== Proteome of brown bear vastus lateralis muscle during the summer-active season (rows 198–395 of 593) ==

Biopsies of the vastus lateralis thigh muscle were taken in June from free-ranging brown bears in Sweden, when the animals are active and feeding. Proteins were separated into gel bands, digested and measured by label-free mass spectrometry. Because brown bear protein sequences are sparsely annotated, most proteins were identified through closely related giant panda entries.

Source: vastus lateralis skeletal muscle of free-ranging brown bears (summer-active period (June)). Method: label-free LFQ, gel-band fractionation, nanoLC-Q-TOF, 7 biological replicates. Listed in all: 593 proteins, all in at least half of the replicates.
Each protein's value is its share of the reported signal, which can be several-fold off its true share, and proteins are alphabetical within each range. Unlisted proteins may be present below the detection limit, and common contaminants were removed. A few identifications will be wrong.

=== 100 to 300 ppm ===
Uncharacterized protein (ACTN4) [D2HTG8]; Adenosylhomocysteinase (AHCY) [G1LRB0]; Uncharacterized protein (ATP5H) [D2HD33]; Complement component 1 Q subcomponent-binding protein, mitochondrial (C1QBP) [G1LHH4]; Catalase (CAT) [G1LN56]; Carboxylic ester hydrolase (CES1) [G1MDR5]; Uncharacterized protein (CFL2) [D2HKH6]; Uncharacterized protein (CMBL) [D2H9W7]; Uncharacterized protein (COL1A2) [G1MH95]; Uncharacterized protein (CSRP3) [D2HU98].
Uncharacterized protein (EEF2) [D2I042]; Uncharacterized protein (ENO2) [D2HJ02]; Uncharacterized protein (ESD) [G1M424]; Tubulin/FtsZ GTPase domain-containing protein (G1ME90); Glycerol-3-phosphate dehydrogenase (GPD1) [G1L318]; Uncharacterized protein (HSD17B10) [G1LEJ1]; Uncharacterized protein (HSDL2) [G1LJT7]; Uncharacterized protein (KLHL40) [G1M1B9]; Uncharacterized protein (LMCD1) [G1M0W3]; Uncharacterized protein (LMNA) [G1M6X1].
Cytochrome c, somatic (LOC100472074) [D2GVD1]; Glutathione S-transferase (LOC100483181) [G1LEF6]; Uncharacterized protein (MYOZ3) [G1LD46]; Uncharacterized protein (NDUFA8) [D2H2Z6]; Uncharacterized protein (NNT) [D2HHR4]; Uncharacterized protein (NPEPPS) [G1LD60]; Uncharacterized protein (OGN) [D2HXZ7]; 3-hydroxyisobutyrate dehydrogenase (PANDA_000649) [G1LGZ3]; Rho GDP-dissociation inhibitor 1 (PANDA_000702) [G1MGH3]; Myosin light chain 2 (PANDA_000880) [G1M5G2].
Ubiquitin-ribosomal protein eS31 fusion protein (PANDA_000950) [G1LBG7]; Adenylosuccinate lyase (PANDA_002542) [G1LX74]; RNA helicase (PANDA_002799) [G1L2C1]; Myosin light chain 6B (PANDA_004078) [D2H344]; Elongation factor 1-alpha (PANDA_004708) [D2H4I5]; Actinin alpha 1 (PANDA_005239) [G1M795]; NADH dehydrogenase [ubiquinone] flavoprotein 2, mitochondrial (PANDA_005960) [G1LLJ5]; Solute carrier family 25 member 13 (PANDA_007536) [G1LV51]; Vitamin D-binding protein (PANDA_008202) [G1LHM6]; Hydroxyacylglutathione hydrolase, mitochondrial (PANDA_008978) [G1LPD0].
Rab GDP dissociation inhibitor (PANDA_009130) [G1L5G2]; Vinculin (PANDA_009166) [G1ME38]; ATP synthase F(1) complex subunit delta, mitochondrial (PANDA_012737) [G1L969]; Guanidinoacetate N-methyltransferase (PANDA_012746) [G1L9G0]; Annexin (PANDA_013101) [D2HN60]; Hemopexin (PANDA_014456) [G1MD79]; Elongation factor 1-gamma (PANDA_014932) [G1LJN0]; Myosin-binding protein H (PANDA_015005) [G1M0Y7]; Atypical kinase COQ8A, mitochondrial (PANDA_015361) [G1LR43]; Phosphoglucomutase 2 (PANDA_015375) [G1LXN4].
Enoyl-CoA delta isomerase 1, mitochondrial (PANDA_016240) [G1MHM9]; Lactoylglutathione lyase (PANDA_016520) [D2HVT9]; Uncharacterized protein (PANDA_017375) [D2HXK4]; Protein NDRG2 (PANDA_017715) [G1LJ41]; SH3 domain-binding glutamic acid-rich-like protein (PANDA_018328) [D2HZR8]; AMP deaminase (PANDA_018652) [G1MFJ4]; Peptidyl-prolyl cis-trans isomerase (PANDA_018868) [G1L5X4]; Short-chain specific acyl-CoA dehydrogenase, mitochondrial (PANDA_018993) [G1LPC8]; Alpha-1,4 glucan phosphorylase (PANDA_020753) [G1LA19]; Alpha-2-macroglobulin (PANDA_020766) [D2I538].
Uncharacterized protein (PDHX) [D2HF00]; Uncharacterized protein (PDLIM7) [G1MIC5]; Uncharacterized protein (PLEC) [G1LIB6]; Uncharacterized protein (PNP) [G1LFJ8]; Uncharacterized protein (PRELP) [D2H8Q9]; Uncharacterized protein (PSMC2) [G1M9S2]; Uncharacterized protein (SAR1B) [G1MHM6]; Anion exchange protein (SLC4A1) [G1MJ57]; Uncharacterized protein (SYNM) [G1LG30]; Uncharacterized protein (SYNPO2) [D2HYP5].
Uncharacterized protein (TMOD4) [D2HBS4]; Troponin C type 1 slow (TNNC1) [H9LAG1] from Ursus arctos; Sulfurtransferase (TST) [D2GZH1]; Uncharacterized protein (VCP) [G1MAF6].

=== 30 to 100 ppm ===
Adiponectin (ADIPOQ) [D2H071]; Uncharacterized protein (AHSG) [G1L2K2]; Adenylate kinase (AK2) [D2HI44]; Uncharacterized protein (AKR1A1) [G1M4Y1]; Uncharacterized protein (CAMK2D) [G1LRM2]; Uncharacterized protein (CAND2) [G1LDA7]; Uncharacterized protein (CAPN1) [G1MH21]; Caveolin (CAV1) [D2H6R6]; Cytochrome c oxidase subunit 1 (COI) [T2DIG5] from Ursus arctos; Uncharacterized protein (CPT1B) [D2H6D1]; Uncharacterized protein (CPT2) [D2H2F0]; Uncharacterized protein (DECR1) [D2HLT0]; Uncharacterized protein (EHD2) [D2H814]; Uncharacterized protein (FETUB) [G1L2H0]; Uncharacterized protein (FHL3) [D2HNB5]; Ig-like domain-containing protein (G1LUD1); Glyceraldehyde-3-phosphate dehydrogenase (GAPDHS) [G1L0I3]; Glutathione peroxidase (GPX1) [G1M1M8]; Uncharacterized protein (GRHPR) [G1LUF7]; Uncharacterized protein (GSTM3) [G1LEK1]; Uncharacterized protein (HRG) [G1L2G5]; Uncharacterized protein (HSPB2) [D2HG86]; Long chain acly-CoA dehydrogenase (LCAD) [I0IVC0] from Ursus arctos; Histone H2B (LOC100467125) [D2I4V3]; Prostaglandin reductase 2 (LOC100469562) [G1MIT3]; Histone H3 (LOC100470602) [D2HD52]; Ferritin (LOC100470967) [D2HUG1].
60S acidic ribosomal protein P0 (LOC100473228) [F2X229]; Alpha-1-acid glycoprotein (LOC100474871) [G1M1M0]; Twinfilin actin binding protein 2 (LOC100478655) [G1LR62]; Melanoma inhibitory activity protein 2 (LOC100478719) [G1LB98]; Uncharacterized protein (MTCH2) [D2HHL1]; Uncharacterized protein (MTHFD1) [G1LB67]; Uncharacterized protein (NDUFB6) [G1LAX3]; Uncharacterized protein (NDUFB9) [D2I1Y8]; Uncharacterized protein (NDUFS4) [G1L185]; Uncharacterized protein (NDUFS7) [G1L9E6]; Uncharacterized protein (NDUFS8) [G1L321]; Uncharacterized protein (NQO1) [D2HMQ1]; Cytochrome c oxidase subunit 4 (PANDA_001240) [G1MIX7]; Bifunctional purine biosynthesis protein ATIC (PANDA_001578) [G1LAE5]; Tyrosine 3-monooxygenase/tryptophan 5-monooxygenase activation protein zeta (PANDA_001864) [G1L0F5]; Heat shock protein 90 alpha family class B member 1 (PANDA_002402) [G1LZE2]; Sulfurtransferase (PANDA_002479) [G1LTE7]; Methylmalonate-semialdehyde/malonate-semialdehyde dehydrogenase [acylating], mitochondrial (PANDA_002662) [G1MIX0]; High mobility group protein B2 (PANDA_002732) [G1LQK7]; Importin-5 (PANDA_002848) [G1LB35]; Prostaglandin E synthase 2 (PANDA_003194) [G1M9P2]; Small ribosomal subunit protein uS3 (PANDA_003327) [F2X1Z9]; Gelsolin (PANDA_004040) [G1L294]; Endoplasmic reticulum chaperone BIP (PANDA_004422) [D2H3W8]; small monomeric GTPase (PANDA_004764) [G1L2T4]; Quinone oxidoreductase (PANDA_005096) [G1L9R1]; Antithrombin-III (PANDA_005159) [G1MAY6].
Omega-amidase NIT2 (PANDA_005314) [G1LBD8]; Radixin (PANDA_005659) [G1LRG2]; Myosin light chain kinase 2, skeletal/cardiac muscle (PANDA_006778) [G1M4Y3]; N-acyl-aliphatic-L-amino acid amidohydrolase (PANDA_007594) [G1LRI0]; Coiled-coil-helix-coiled-coil-helix domain containing 3 (PANDA_007722) [D2HB51]; Synaptophysin like 2 (PANDA_007871) [G1LDS9]; Cathepsin D (PANDA_008874) [G1L5H8]; Obg like ATPase 1 (PANDA_008995) [G1M0I2]; Synaptopodin 2-like protein (PANDA_009174) [D2HEF2]; Protein-L-isoaspartate O-methyltransferase (PANDA_009296) [G1MIW8]; Cytochrome c oxidase subunit 7A1, mitochondrial (PANDA_009795) [G1L2I3]; cAMP-dependent protein kinase catalytic subunit alpha (PANDA_009900) [G1M3I9]; Dehydrogenase/reductase SDR family member 4 (PANDA_009952) [G1MDT3]; S-(hydroxymethyl)glutathione dehydrogenase (PANDA_010132) [G1M5T4]; Alanine aminotransferase 1 (PANDA_011062) [G1LFW7]; Annexin (PANDA_011434) [G1M2V2]; 10-formyltetrahydrofolate dehydrogenase (PANDA_012229) [G1LIH3]; Proteasome subunit alpha type (PANDA_012479) [G1L6T1]; NAD(P)-binding domain-containing protein (PANDA_012950) [D2HMV3]; Cytosolic fatty-acid binding proteins domain-containing protein (PANDA_013258) [D2HNI5]; Glycerol-3-phosphate dehydrogenase (PANDA_013575) [G1LT25]; Starch-binding domain-containing protein 1 (PANDA_014187) [G1LZA6]; NADH-cytochrome b5 reductase (PANDA_014998) [G1M0M8]; Phosphorylase b kinase regulatory subunit (PANDA_015071) [G1LH67]; Inactive ADP-ribosyltransferase ARH2 (PANDA_015603) [D2HTS3]; cAMP-dependent protein kinase type II-alpha regulatory subunit (PANDA_015674) [G1L0Y2]; Laminin subunit alpha-2 (PANDA_015781) [G1LRK4].
NADH-cytochrome b5 reductase (PANDA_016428) [G1LSK4]; Tubulin alpha chain (PANDA_016459) [G1MGF0]; Adenylyl cyclase-associated protein (PANDA_016728) [G1L1J0]; Histone H2A (PANDA_016842) [G1MNP4]; Phosphoglycerate mutase (PANDA_017337) [G1MCI3]; Asporin (PANDA_017548) [G1M4I3]; Myozenin 2 (PANDA_017870) [G1MEU9]; Phosphorylase b kinase regulatory subunit (PANDA_018372) [D2HZV7]; Synaptonemal complex protein 1 (PANDA_018645) [G1MFD7]; WD repeat-containing protein 1 (PANDA_019534) [G1LGH1]; Pentaxin (PANDA_019671) [D2I2N6]; Pentaxin (PANDA_019673) [D2I2N7]; GTP-binding nuclear protein Ran (PANDA_019898) [G1LC30]; Complement C4-A (PANDA_019918) [G1L6A5]; Short/branched chain specific acyl-CoA dehydrogenase, mitochondrial (PANDA_021175) [G1LDC9]; Annexin (PANDA_021192) [G1LED4]; Small ribosomal subunit protein RACK1 (PANDA_021359) [G1KZF6]; Histone H4 (PANDA_021729) [D2I756]; Uncharacterized protein (PCBP1) [D2H0E6]; Uncharacterized protein (PDLIM1) [G1MCB8]; Uncharacterized protein (PHKG1) [D2HTC4]; Uncharacterized protein (PPA1) [G1MHN7]; Serine/threonine-protein phosphatase (PPP1CB) [G1LET8]; Uncharacterized protein (PPP2R1A) [G1LUS6]; Proteasome subunit alpha type (PSMA3) [G1L6X6]; Proteasome subunit alpha type (PSMA4) [D2HL18]; Proteasome subunit alpha type (PSMA5) [G1LDQ6].
Proteasome subunit alpha type (PSMA6) [G1MAV4]; Uncharacterized protein (PSMA7) [G1M4A3]; Caveolae associated protein 1 (PTRF) [D2HIT5]; Ribosomal protein S7 (RPS7) [D2I2A9]; Ribosomal protein SA (RPSA) [D2HZN0]; Uncharacterized protein (RSU1) [G1LUY7]; Reticulon (RTN2) [G1M136]; Uncharacterized protein (SAMM50) [G1LJD9]; Uncharacterized protein (SELENBP1) [G1L1G7]; Uncharacterized protein (SLC25A20) [G1L0V2]; Uncharacterized protein (SPTA1) [G1LBL4]; Uncharacterized protein (STIP1) [G1MIB8]; Uncharacterized protein (TCAP) [D2I2G1]; Uncharacterized protein (TPT1) [D2H0J7]; Uncharacterized protein (UBA1) [G1M3M6]; Uncharacterized protein (YBX3) [G1LS69].